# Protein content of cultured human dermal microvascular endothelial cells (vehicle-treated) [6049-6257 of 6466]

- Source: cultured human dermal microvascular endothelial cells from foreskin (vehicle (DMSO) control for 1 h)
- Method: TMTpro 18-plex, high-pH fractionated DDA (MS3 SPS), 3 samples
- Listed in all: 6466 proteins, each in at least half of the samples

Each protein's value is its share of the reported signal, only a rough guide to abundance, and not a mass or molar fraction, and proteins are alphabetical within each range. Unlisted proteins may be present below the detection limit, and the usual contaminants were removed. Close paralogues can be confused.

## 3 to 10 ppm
- AAGAB [Q6PD74]
- ABL2 [P42684]
- ACTR8 [Q9H981]
- ADARB1 [P78563]
- ALPK3 [Q96L96]
- AMN1 [Q8IY45]
- AMOTL1 [Q8IY63]
- ANKMY2 [Q8IV38]
- ARHGEF6 [Q15052]
- ARL10 [Q8N8L6]
- ASXL2 [Q76L83]
- ATF1 [P18846]
- ATF6 [P18850]
- ATF6B [Q99941]
- ATG101 [Q9BSB4]
- ATP6AP1 [Q15904]
- ATP9B [O43861]
- B2M [P61769]
- B4GALT7 [Q9UBV7]
- BBX [Q8WY36]
- BCKDK [O14874]
- BRI3BP [Q8WY22]
- BTN3A1 [O00481]
- CACHD1 [Q5VU97]
- CAPN15 [O75808]
- CARS2 [Q9HA77]
- CBR4 [Q8N4T8]
- CBX2 [Q14781]
- CCDC117 [Q8IWD4]
- CCDC59 [Q9P031]
- CCDC85C [A6NKD9]
- CCNL1 [Q9UK58]
- CDC45 [O75419]
- CDKN1B [P46527]
- CDYL2 [Q8N8U2]
- CEP78 [Q5JTW2]
- CETP [P11597]
- CKAP2 [Q8WWK9]
- CKS1B [P61024]
- CLCN6 [P51797]
- CNOT11 [Q9UKZ1]
- COL6A1 [P12109]
- CRADD [P78560]
- CSGALNACT2 [Q8N6G5]
- CTBS [Q01459]
- CTNNBIP1 [Q9NSA3]
- CTSS [P25774]
- CYBRD1 [Q53TN4]
- CYP2S1 [Q96SQ9]
- CYTH2 [Q99418]
- CYTH3 [O43739]
- DCAF5 [Q96JK2]
- DDHD2 [O94830]
- DDX60L [Q5H9U9]
- DEPDC5 [O75140]
- DFFB [O76075]
- DHRS3 [O75911]
- DNAJC14 [Q6Y2X3]
- DNAJC25 [Q9H1X3]
- DPH7 [Q9BTV6]
- DPM3 [Q9P2X0]
- DPY19L4 [Q7Z388]
- DUSP22 [Q9NRW4]
- EHBP1L1 [Q8N3D4]
- ELP5 [Q8TE02]
- EPB41L4A [Q9HCS5]
- F2R [P25116]
- FAM32A [Q9Y421]
- FANCD2 [Q9BXW9]
- FBXL12 [Q9NXK8]
- FEZ1 [Q99689]
- FHL3 [Q13643]
- FKRP [Q9H9S5]
- FLT1 [P17948]
- FOXO3 [O43524]
- FZD8 [Q9H461]
- GCAT [O75600]
- GDPGP1 [Q6ZNW5]
- GIMAP2 [Q9UG22]
- GINS4 [Q9BRT9]
- GMIP [Q9P107]
- GPRIN3 [Q6ZVF9]
- H2BC20P [Q6DN03]
- HDAC4 [P56524]
- HECW2 [Q9P2P5]
- HELLS [Q9NRZ9]
- HELZ2 [Q9BYK8]
- HEMK2 [Q9Y5N5]
- HIRA [P54198]
- HYAL2 [Q12891]
- IBTK [Q9P2D0]
- ID1 [P41134]
- INHBB [P09529]
- IPO13 [O94829]
- IRF2BP1 [Q8IU81]
- IVNS1ABP [Q9Y6Y0]
- KATNA1 [O75449]
- KDSR [Q06136]
- KIF2C [Q99661]
- KXD1 [Q9BQD3]
- LDAF1 [Q96B96]
- LIN54 [Q6MZP7]
- LNPK [Q9C0E8]
- LPIN1 [Q14693]
- LRCH4 [O75427]
- LRIF1 [Q5T3J3]
- LYRM7 [Q5U5X0]
- MAD2L1BP [Q15013]
- MAGED4 [Q96JG8]
- MALT1 [Q9UDY8]
- MAPKAP1 [Q9BPZ7]
- MAPKBP1 [O60336]
- MAPRE3 [Q9UPY8]
- MB21D2 [Q8IYB1]
- MBTD1 [Q05BQ5]
- MERTK [Q12866]
- MFSD12 [Q6NUT3]
- MGA [Q8IWI9]
- Mgu [P10746]
- MRPL34 [Q9BQ48]
- MSRB2 [Q9Y3D2]
- MTCL1 [Q9Y4B5]
- MTF2 [Q9Y483]
- MTFR1 [Q15390]
- MVB12B [Q9H7P6]
- NABP2 [Q9BQ15]
- NATD1 [Q8N6N6]
- NEK1 [Q96PY6]
- NLRX1 [Q86UT6]
- NMRK1 [Q9NWW6]
- NOTCH4 [Q99466]
- NSD3 [Q9BZ95]
- NUSAP1 [Q9BXS6]
- OGFOD2 [Q6N063]
- ORAI1 [Q96D31]
- OSBPL7 [Q9BZF2]
- PARD3 [Q8TEW0]
- PASK [Q96RG2]
- PEDS1 [A5PLL7]
- PGS1 [Q32NB8]
- PKNOX1 [P55347]
- PKP2 [Q99959]
- PLEKHF1 [Q96S99]
- PLPP1 [O14494]
- POLD4 [Q9HCU8]
- POLG2 [Q9UHN1]
- POLR3C [Q9BUI4]
- PRNP [P04156]
- PTEN [P60484]
- PTGS1 [P23219]
- RAB6B [Q9NRW1]
- RALGAPA1 [Q6GYQ0]
- RAP2C [Q9Y3L5]
- RBIS [Q8N0T1]
- RC3H1 [Q5TC82]
- RECQL5 [O94762]
- RLF [Q13129]
- RNASEH2C [Q8TDP1]
- RPAP2 [Q8IXW5]
- RPS6KA5 [O75582]
- RPUSD2 [Q8IZ73]
- RWDD2B [P57060]
- SAMD1 [Q6SPF0]
- SCAMP2 [O15127]
- SEMA6A [Q9H2E6]
- SENP6 [Q9GZR1]
- SESN1 [Q9Y6P5]
- SFXN5 [Q8TD22]
- SH2B1 [Q9NRF2]
- SLC20A1 [Q8WUM9]
- SLC25A14 [O95258]
- SLC39A13 [Q96H72]
- SLC43A2 [Q8N370]
- SMG9 [Q9H0W8]
- SMIM26 [A0A096LP01]
- SNRNP27 [Q8WVK2]
- SNX13 [Q9Y5W8]
- SPDL1 [Q96EA4]
- SPICE1 [Q8N0Z3]
- STS [P08842]
- SUSD5 [O60279]
- TAF8 [Q7Z7C8]
- TANGO2 [Q6ICL3]
- TAPBPL [Q9BX59]
- TAPT1 [Q6NXT6]
- TBC1D20 [Q96BZ9]
- TCEAL4 [Q96EI5]
- THAP12 [O43422]
- TLE1 [Q04724]
- TMEM9 [Q9P0T7]
- TMUB1 [Q9BVT8]
- TNFAIP1 [Q13829]
- TNIP2 [Q8NFZ5]
- TNRC6A [Q8NDV7]
- TPK1 [Q9H3S4]
- TPM2 [P07951]
- TPRA1 [Q86W33]
- TUT4 [Q5TAX3]
- TYW1 [Q9NV66]
- TYW5 [A2RUC4]
- UBAC2 [Q8NBM4]
- UQCRH [P07919]
- USP32 [Q8NFA0]
- USP40 [Q9NVE5]
- VPS37C [A5D8V6]
- WHR1 [P49842]
- YIPF5 [Q969M3]
- ZHX2 [Q9Y6X8]
- ZNF148 [Q9UQR1]